# Zmiz1 (Zinc finger MIZ domain-containing protein 1) in Mus musculus

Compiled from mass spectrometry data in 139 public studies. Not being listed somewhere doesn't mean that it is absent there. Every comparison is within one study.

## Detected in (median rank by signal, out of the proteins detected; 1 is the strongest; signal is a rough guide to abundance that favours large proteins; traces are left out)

• bone marrow inflammatory monocytes — no. 2200 of 6700 (1 study)
• embryonic cerebral cortex — no. 2200 of 6200 (2 studies, 1900 to 2400)
• marginal zone B cells — no. 2000 of 4900 (1 study)
• splenic marginal zone B cells — no. 2000 of 4900 (1 study)
• blastocyst — no. 2100 of 5100 (2 studies, 1500 to 2600)
• embryo head — no. 2700 of 7400 (1 study)
• bone marrow pro/pre-B cells — no. 2000 of 4200 (1 study)
• cytotoxic T cells — no. 2700 of 6600 (5 studies, 2400 to 3000)
• blood progenitor cells — no. 3200 of 8300 (1 study)
• somites — no. 3100 of 7500 (1 study)
• ML-1 cells — no. 3000 of 7000 (1 study)
• head — no. 2800 of 5800 (1 study)
• T cells — no. 3000 of 6800 (2 studies, 2300 to 3800)
• anterior presomitic mesoderm — no. 3200 of 7500 (1 study)
• posterior presomitic mesoderm — no. 3200 of 7400 (1 study)
• lung fibroblasts — no. 3200 of 7100 (1 study)
• retina — no. 3200 of 7300 (3 studies, 3000 to 5100)
• nucleus pulposus — no. 2500 of 4300 (1 study)
• MH22a cells — no. 3000 of 6300 (1 study)
• spinal cord stem cell cultures — no. 2700 of 4900 (1 study)
• activated splenocytes — no. 2700 of 5000 (1 study)
• intestine — no. 3400 of 7800 (2 studies, 2600 to 4200)
• liver endothelial cells — no. 2500 of 4100 (1 study)
• microglia — no. 3100 of 6300 (7 studies, 2100 to 3500)
• pancreatic epithelial cells — no. 2900 of 5400 (1 study)
• IMG microglial cells — no. 3500 of 7700 (2 studies, 2900 to 4100)
• neocortex — no. 2900 of 5100 (1 study)
• colon — no. 3900 of 9400 (2 studies, 3500 to 4300)
• thymus — no. 3600 of 7900 (2 studies, 2400 to 4800)
• spleen B cells — no. 3100 of 5900 (2 studies, 2900 to 3300)
• AML cells — no. 3100 of 5600 (1 study)
• CD4+ T cells — no. 3300 of 6600 (4 studies, 2800 to 4200)
• embryonic stem cells — no. 3600 of 7700 (2 studies, 3400 to 3800)
• forebrain excitatory neurons — no. 2800 of 4700 (1 study)
• iKras PDAC cells — no. 3000 of 5100 (1 study)
• CD8+ T cells — no. 3400 of 6700 (5 studies, 3000 to 4300)
• ovary — no. 3500 of 6900 (2 studies, 3400 to 3500)
• B cells — no. 3500 of 6800 (2 studies, 2700 to 4300)
• embryo — no. 3200 of 5700 (1 study)
• preMegE bone marrow progenitors — no. 2800 of 4200 (1 study)
• kidney — no. 3900 of 7900 (5 studies, 3300 to 6200)
• C2C12 cells — no. 3400 of 6100 (2 studies, 3100 to 3800)
• liver sinusoidal endothelial cells — no. 3600 of 6500 (1 study)
• glomerulus — no. 3600 of 6300 (1 study)
• immortalized bone marrow-derived macrophages — no. 3000 of 4400 (1 study)
• spinal cord macrophages — no. 4100 of 8400 (1 study)
• Th17 cells — no. 3500 of 6000 (1 study)
• skin fibroblasts — no. 3300 of 5400 (1 study)
• intestinal epithelial cells — no. 3900 of 7300 (1 study)
• embryonic fibroblasts — no. 3700 of 6400 (9 studies, middle half 2500 to 4200)
• primary myoblasts — no. 3500 of 6000 (1 study)
• cortical neurons (Mus musculus with West Nile virus) — no. 3200 of 4800 (1 study)
• ileum — no. 3600 of 6100 (1 study)
• spleen — no. 4200 of 8200 (4 studies, 3300 to 4400)
• E0771 cells — no. 3600 of 6000 (1 study)
• cultured microglia — no. 3900 of 7000 (1 study)
• retinal progenitor cells — no. 3200 of 4700 (1 study)
• mIMCD3 cells — no. 3500 of 5400 (1 study)
• kidney glomerulus — no. 4500 of 8800 (1 study)
• NIH-3T3 cells — no. 4000 of 6800 (1 study)
• Th2 cells — no. 4100 of 7200 (2 studies, 3500 to 4800)
• distal colon — no. 3800 of 6000 (1 study)
• brown adipose tissue — no. 3600 of 5300 (1 study)
• proximal colon — no. 3900 of 5900 (1 study)
• lung — no. 4800 of 8800 (4 studies, 4400 to 6100)
• mammary xenograft tumor (Homo sapiens with Mus musculus) — no. 4600 of 8100 (1 study)
• astrocytes — no. 4000 of 6100 (1 study)
• liver — no. 4400 of 7200 (10 studies, middle half 3800 to 5300)
• colon epithelium (Mus musculus with Citrobacter rodentium) — no. 4100 of 6300 (1 study)
• tenocytes — no. 4100 of 6200 (1 study)
• forebrain — no. 4500 of 7600 (1 study)
• bone marrow-derived macrophages — no. 4200 of 6400 (4 studies, 3800 to 4900)
• stomach — no. 4700 of 8000 (2 studies, 4200 to 5200)
• small intestine — no. 4400 of 6900 (1 study)
• hematopoietic progenitor cells — no. 4300 of 6600 (1 study)
• mast cells — no. 4300 of 6600 (1 study)
• lymph node T cells — no. 4500 of 7000 (1 study)
• cortical neurons — no. 4600 of 6900 (3 studies, 2800 to 5200)
• peritoneal macrophages — no. 4700 of 6800 (1 study)
• brain — no. 5200 of 8300 (3 studies, 3300 to 5300)
• BV-2 cells — no. 5100 of 8100 (1 study)
• hepatoma cells — no. 5300 of 8600 (1 study)
• Hepa 1-6 cells — no. 5000 of 7800 (1 study)
• B16-F10 cells — no. 5100 of 7400 (1 study)
• hepatocytes — no. 5200 of 7700 (2 studies, 5100 to 5300)
• gonadal white adipocytes — no. 5200 of 7600 (1 study)
• primary neurons — no. 5900 of 9200 (1 study)
• fibroblasts — no. 5500 of 7900 (1 study)
• subcutaneous adipose tissue — no. 5800 of 8700 (1 study)
• visceral adipose tissue — no. 5900 of 8700 (1 study)
• testis — no. 6500 of 9600 (2 studies, 5900 to 7200)

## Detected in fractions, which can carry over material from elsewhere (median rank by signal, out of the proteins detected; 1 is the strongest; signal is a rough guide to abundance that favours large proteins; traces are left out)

• brain microvessels, microvascular fragments — no. 890 of 9100 (1 study)
• bone marrow, membranes — no. 2500 of 8500 (1 study)

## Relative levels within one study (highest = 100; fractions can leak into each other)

• blastocyst 100, morula 71, 8-cell embryo 51, late 2-cell embryo 16
• microglia 100, cultured microglia 24, BV-2 cells 12

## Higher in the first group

• blastocyst vs full-grown oocyte [blastocysts from C57BL/6J female x PWK/PhJ male mice, cultured in vitro from 8-cell embryos vs full-grown oocytes of C57BL/6J female mice]: quantified only in Blastocyst (n=2)
• ethanol vs untreated, in Bbs4 knockout cells [mouse kidney medullary (KM) cells]: quantified only in Bbs4 KO EtOH (n=3)

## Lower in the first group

• LPS + IL-4 stimulation vs naive [primary B cells from mouse lymph nodes, activated in culture]: 2.1x (n=3)
• activated vs naive [primary B cells from mouse lymph nodes]: 1.6x (n=3)
• LPS and IL-4 (24 h) vs naive [CD19+ B cells sorted from lymph nodes of adult C57BL/6 mice]: 1.6x (n=3)
• anti-CD40 (40 h) vs naive [B cells purified from lymph nodes of adult C57BL/6 mice]: 2.8x (n=3)
• anti-CD40 + IL-4 (40 h) vs naive [B cells purified from lymph nodes of adult C57BL/6 mice]: 1.8x (n=3)
• anti-IgM (40 h) vs naive [B cells purified from lymph nodes of adult C57BL/6 mice]: 2.2x (n=3)
• anti-IgM + anti-CD40 (40 h) vs naive [B cells purified from lymph nodes of adult C57BL/6 mice]: 2.2x (n=3)
• anti-IgM + IL-4 (40 h) vs naive [B cells purified from lymph nodes of adult C57BL/6 mice]: 1.7x (n=3)
• 4 weeks vs 1 week of age [brain of C57BL/6J mice]: 2.2x (n=9)
• Zbed6 knockout vs wild type [C2C12 mouse myoblast cells]: 1.6x
• wild-type C. rodentium-attached cells (6 dpi) vs uninfected [EpCAM+ colonic epithelial cells sorted from distal colon of C57BL/6 mice]: 1.8x (n=3)
• CRM12 C. rodentium-attached cells (6 dpi) vs uninfected [EpCAM+ colonic epithelial cells sorted from distal colon of C57BL/6 mice]: 2x (n=3)
• CYLD-deficient vs wild-type, day 3 of reprogramming [mouse embryonic fibroblasts and early iPSC colonies during reprogramming with Yamanaka factors]: 1.5x (n=3)
• CYLD-deficient vs wild-type, day 4 of reprogramming [mouse embryonic fibroblasts and early iPSC colonies during reprogramming with Yamanaka factors]: 1.9x (n=3)
• IgE and IL-4 vs untreated [cultured primary mouse mast cells]: 1.7x (n=4)
• IFN-γ activation vs resting [phagosomes isolated from RAW264.7 mouse macrophages]: 2.5x (n=3)
• dietary restriction vs ad libitum feeding [small intestinal crypts of young mice]: 6.1x (n=4)

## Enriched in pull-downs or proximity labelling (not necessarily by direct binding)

• biotin-labelled p300 proximity pull-down vs no-biotin control [streptavidin pull-downs from mouse gastruloids expressing a p300 proximity-labelling fusion]: quantified only in Plus biotin (n=3)

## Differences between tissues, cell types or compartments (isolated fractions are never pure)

• nucleus vs whole cell input [mouse neural stem cells]: 2.3x lower (n=4)